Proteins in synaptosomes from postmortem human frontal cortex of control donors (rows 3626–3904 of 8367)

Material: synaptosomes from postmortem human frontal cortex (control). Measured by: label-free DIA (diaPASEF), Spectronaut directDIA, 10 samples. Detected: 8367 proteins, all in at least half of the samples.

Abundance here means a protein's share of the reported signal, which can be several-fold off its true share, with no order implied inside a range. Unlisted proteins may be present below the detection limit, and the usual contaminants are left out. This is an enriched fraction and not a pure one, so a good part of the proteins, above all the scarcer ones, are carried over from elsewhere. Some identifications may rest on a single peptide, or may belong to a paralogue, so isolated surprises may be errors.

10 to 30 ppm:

| gene | usual location |
| --- | --- |
| AAGAB | cytoplasm and cytosol |
| ABCD2 | peroxisome |
| ABCF1 | cytoplasm and nucleus |
| ABCF2 |  |
| ABHD14B | cytoplasm and nucleus |
| ABRACL |  |
| ACSL4 | mitochondrion and peroxisome |
| ALDH16A1 |  |
| ALG6 | endoplasmic reticulum |
| AMOT | cell junction and tight junction |
| ANKH | cell membrane |
| APLP1 | cell membrane and cytoplasm |
| ARHGDIB | cytoplasm and cytosol |
| ARHGEF6 | cell projection and lamellipodium |
| ARMC8 | nucleus and cytoplasm |
| ARMCX1 | mitochondrion |
| ASL |  |
| ASNS |  |
| ATG3 | cytoplasm |
| ATG5 | cytoplasm and preautophagosomal structure membrane |
| ATG9A | preautophagosomal structure membrane and cytoplasmic vesicle |
| B3GLCT | endoplasmic reticulum |
| BAG3 | nucleus and cytoplasm |
| BAX | mitochondrion and cytoplasm |
| BCAR1 | cell junction and focal adhesion |
| BCLAF1 | cytoplasm and nucleus |
| BRCC3 | nucleus and cytoplasm |
| BTN2A1 | membrane |
| BTN3A3 | cell membrane |
| C15orf61 | secreted |
| C19orf12 | mitochondrion and endoplasmic reticulum |
| C1orf43 | membrane and Golgi |
| C1S | secreted and cell surface |
| C2orf72 |  |
| CAMLG | endoplasmic reticulum |
| CARM1 | nucleus and cytoplasm |
| CC2D1B | nucleus |
| CD46 | cytoplasmic vesicle and secretory vesicle |
| CDK16 | cytoplasm and cytoplasmic vesicle |
| CDK18 |  |
| CDKL5 | nucleus and cytoplasm |
| CHCHD1 | mitochondrion and nucleus |
| CHRM1 | cell membrane and postsynaptic cell membrane |
| CLEC2L | membrane |
| CLUH | cytoplasm and cytoplasmic granule |
| CLVS1 | Golgi and cytoplasmic vesicle |
| CMTM5 | membrane |
| COBL | cell membrane and cytoplasm |
| COMMD10 | cytoplasm and nucleus |
| COMMD4 | cytoplasm and nucleus |
| COQ10A | mitochondrion |
| CP | secreted |
| CPEB2 | cytoplasm |
| CRABP1 | cytoplasm |
| CSRP2 | nucleus |
| CTTNBP2 | cytoplasm and cell cortex |
| CUX1 | Golgi |
| CYP46A1 | endoplasmic reticulum and microsome membrane |
| DAAM2 |  |
| DAGLB | cell membrane |
| DBI | endoplasmic reticulum and Golgi |
| DCAF7 | cytoplasm and nucleus |
| DCAF8 | nucleus and cytoplasm |
| DCX | cytoplasm and cell projection |
| DDI2 | cytoplasm and cytosol |
| DECR2 | peroxisome |
| DENND10 | late endosome |
| DGUOK | mitochondrion |
| DHX36 | nucleus and cytoplasm |
| DIXDC1 | cell junction and focal adhesion |
| DLGAP2 | cell membrane and postsynaptic density |
| DNAH2 | cytoplasm and cytoskeleton |
| DNAL4 | cytoplasm and cytoskeleton |
| DPP3 | cytoplasm and cytosol |
| DPP8 | cytoplasm |
| EDC3 | cytoplasm and p-body |
| EFR3A | cell membrane and cytoplasm |
| EGFR | cell membrane and endoplasmic reticulum |
| EHD2 | cell membrane and membrane |
| EHD4 | early endosome membrane and recycling endosome membrane |
| EIF2B3 | cytoplasm and cytosol |
| EIF3K | nucleus and cytoplasm |
| ELANE | cytoplasmic vesicle and phagosome |
| ELMO2 | cytoplasm and cytosol |
| ELMOD2 |  |
| ELOVL4 | endoplasmic reticulum |
| EMC10 | endoplasmic reticulum and secreted |
| EML1 | cytoplasm and perinuclear region |
| ENTPD2 | cell membrane and endoplasmic reticulum |
| EPB41 | cytoplasm and cytoskeleton |
| EPPK1 | cytoplasm and cytoskeleton |
| ERAP1 | endoplasmic reticulum |
| ERLEC1 | endoplasmic reticulum |
| FER | cytoplasm and cytoskeleton |
| FHIP1B |  |
| FUBP3 | nucleus |
| FUCA1 | lysosome |
| GALE |  |
| GAMT |  |
| GATB | mitochondrion |
| GBE1 |  |
| GFOD1 | secreted |
| GGA1 | Golgi and endosome membrane |
| GLS2 | mitochondrion |
| GOPC | cytoplasm and Golgi |
| HCCS | mitochondrion and membrane |
| HERC4 | cytoplasm and cytosol |
| HEXB | lysosome and cytoplasmic vesicle |
| HIF1AN | nucleus and cytoplasm |
| HLA-DRB1 | cell membrane and endoplasmic reticulum |
| HNMT | cytoplasm |
| HSP90AB4P | cytoplasm |
| HTATSF1 | nucleus and chromosome |
| HVCN1 | cell membrane and apical cell membrane |
| ISCA2 | mitochondrion |
| ITGB2 | cell membrane and membrane raft |
| ITM2B | Golgi and cell membrane |
| ITM2C | lysosome and cell membrane |
| JAKMIP3 | Golgi |
| JMY | nucleus and cytoplasmic vesicle |
| KCNC1 | cell membrane and cell projection |
| KCTD21 |  |
| LCP1 | cytoplasm and cytoskeleton |
| LMNB2 | nucleus |
| LPAR1 | cell surface and cell membrane |
| LPCAT2 | endoplasmic reticulum and Golgi |
| LSS | endoplasmic reticulum |
| LTF | secreted and cytoplasmic granule |
| LYN | cell membrane and nucleus |
| LYPLA2 | cytoplasm |
| LYSMD2 |  |
| LZTS3 | synapse and postsynaptic density |
| MAGOH | nucleus and cytoplasm |
| MAP4K3 |  |
| MAPK9 | cytoplasm and nucleus |
| MARS2 | mitochondrion |
| MEAK7 | membrane and cytoplasm |
| MEST | endoplasmic reticulum |
| MFN1 | mitochondrion and cytoplasm |
| MIEF1 | mitochondrion |
| MIEN1 | cytoplasm and cytosol |
| MINPP1 | endoplasmic reticulum and secreted |
| MOB2 | nucleus and cytoplasm |
| MRPL21 | mitochondrion |
| MRPL30 | mitochondrion |
| MRPL49 | mitochondrion |
| MRPS11 | mitochondrion |
| MRPS12 | mitochondrion |
| MRPS33 | mitochondrion |
| MTURN | cytoplasm |
| MVB12B | endosome and late endosome membrane |
| MYG1 | nucleus and nucleoplasm |
| NAA35 | cytoplasm |
| NBAS | cytoplasm and endoplasmic reticulum |
| NDUFAF8 | mitochondrion |
| NECAP2 | cytoplasmic vesicle and clathrin-coated vesicle membrane |
| NEDD8 | nucleus |
| NETO1 | cell membrane and postsynaptic density membrane |
| NIPA1 | cell membrane and early endosome |
| NKAIN3 | cell membrane |
| NLRX1 | mitochondrion |
| NTNG2 | cell membrane |
| NTRK3 | membrane |
| NUDCD2 | chromosome and centromere |
| OPHN1 | postsynapse and presynapse |
| OSGEP | cytoplasm and nucleus |
| PABPC1L2A |  |
| PAK4 | cytoplasm |
| PCSK2 | cytoplasmic vesicle and secretory vesicle |
| PDE4D | apical cell membrane and cytoplasm |
| PDZD4 | cytoplasm and cell cortex |
| PEX16 | peroxisome |
| PEX5 | cytoplasm and cytosol |
| PFDN5 | nucleus and cytoplasm |
| PGK2 | cytoplasm |
| PHACTR3 | nucleus |
| PHYKPL | mitochondrion |
| PKP2 | nucleus and cell junction |
| PLSCR1 | cell membrane and nucleus |
| PLSCR3 | mitochondrion and nucleus |
| PNMA8B |  |
| POLR2A | nucleus and cytoplasm |
| PPP6R3 | cytoplasm and nucleus |
| PRKCI | cytoplasm and membrane |
| PRKD1 | cytoplasm and cell membrane |
| PRPH | cytoplasm and cytoskeleton |
| PRRC2C | cytoplasm and stress granule |
| PSMB5 | cytoplasm and nucleus |
| PSME1 |  |
| PTPRK | cell junction and adherens junction |
| PURG | nucleus |
| RAB13 | cell membrane and cytoplasmic vesicle membrane |
| RAB22A | endosome membrane and cell membrane |
| RAB9B | cell membrane and cytoplasmic vesicle |
| RAD23A | nucleus |
| RASA2 | cytoplasm and perinuclear region |
| REV1 | nucleus |
| RGN | cytoplasm |
| RRM2B | cytoplasm and nucleus |
| RTN4IP1 | mitochondrion |
| RUNDC3A |  |
| S100A11 | cytoplasm and nucleus |
| SARM1 | cytoplasm and cell projection |
| SDC2 | membrane |
| SEC11A | endoplasmic reticulum |
| SELENOH |  |
| SERINC3 | cell membrane and Golgi |
| SEZ6L | endoplasmic reticulum |
| SLC12A6 | cell membrane and basolateral cell membrane |
| SLC16A7 | cell membrane and basolateral cell membrane |
| SLC20A2 | cell membrane and apical cell membrane |
| SLC25A10 | mitochondrion |
| SLC25A19 | mitochondrion |
| SLC25A33 | mitochondrion |
| SLC25A51 | mitochondrion |
| SLC29A1 | basolateral cell membrane and apical cell membrane |
| SLC41A3 | mitochondrion |
| SLC7A10 | cell membrane |
| SLMAP | cell membrane and sarcolemma |
| SNAP47 | endomembrane system and cytoplasm |
| SNX15 | cytoplasm and membrane |
| SOD3 | secreted and extracellular space |
| SORBS3 | cell junction and cytoplasm |
| SPG7 | mitochondrion |
| SPHK2 | cytoplasm and nucleus |
| SPOCK3 | secreted and extracellular space |
| SPTA1 | cytoplasm and cytoskeleton |
| SRP19 | cytoplasm and nucleus |
| SRRM1 | nucleus |
| SRSF9 | nucleus |
| SSBP3 | nucleus |
| STAMBP | nucleus and membrane |
| STEAP2 | endosome membrane and cell membrane |
| STX5 | endoplasmic reticulum and Golgi |
| SUMF2 | endoplasmic reticulum |
| TAPBP | endoplasmic reticulum |
| TBC1D23 | Golgi and cytoplasmic vesicle |
| TBC1D7 | lysosome and cytoplasmic vesicle |
| TBCK | cytoplasm and cytoskeleton |
| TBK1 | cytoplasm |
| TBRG4 | mitochondrion |
| TCEAL3 | nucleus |
| TCERG1 | nucleus |
| TFCP2 | nucleus |
| THOP1 | cytoplasm |
| THUMPD1 |  |
| TIMM23 | mitochondrion |
| TMEM106B | late endosome membrane and lysosome |
| TMEM230 | membrane and Golgi |
| TMEM275 | membrane |
| TMEM94 | endoplasmic reticulum |
| TMEM97 | rough endoplasmic reticulum membrane and nucleus |
| TNFAIP8L3 | cytoplasm and cell membrane |
| TP53I11 | membrane |
| TPR | nucleus and nuclear pore complex |
| TRAF2 | cytoplasm |
| TRAPPC11 | Golgi |
| TRAPPC13 |  |
| TTC1 |  |
| TTC5 | nucleus and cytoplasm |
| TUB | cytoplasm and nucleus |
| UBLCP1 | nucleus |
| UBQLN1 | cytoplasm and nucleus |
| UBQLN2 | cytoplasm and nucleus |
| UFM1 | nucleus and cytoplasm |
| USP43 |  |
| UVRAG | late endosome and lysosome |
| VPS28 | cell membrane and late endosome membrane |
| VPS35L | membrane and endosome |
| VPS9D1 |  |
| VWA5A |  |
| WASHC2A | early endosome membrane and cell membrane |
| WDFY3 | nucleus and cytoplasm |
| WDR20 | cytoplasm and nucleus |
| WDR82 | nucleus and chromosome |
| WDR91 | early endosome membrane and late endosome membrane |
| YBX1 | cytoplasm and nucleus |
| ZDHHC5 | cell membrane and synapse |
| ZNF706 | cytoplasm and nucleus |